Krt13 (Keratin, type I cytoskeletal 13), Mus musculus

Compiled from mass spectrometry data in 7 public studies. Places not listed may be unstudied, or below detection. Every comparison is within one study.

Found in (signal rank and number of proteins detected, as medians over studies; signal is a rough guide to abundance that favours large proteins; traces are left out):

* saliva  #8 of 2700 (1 study)
* oral lavage  #11 of 200 (1 study)
* cornea  #71 of 1000 (2 studies, 43 to 99)
* tear fluid  #93 of 1100 (1 study)
* cornea (Mus musculus with Homo sapiens)  #100 of 830 (1 study)
* skin  #940 of 5500 (2 studies, 660 to 1200)

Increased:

* aged vs young, in males — tear fluid of C57BL/6 mice — 1.7× (n=11)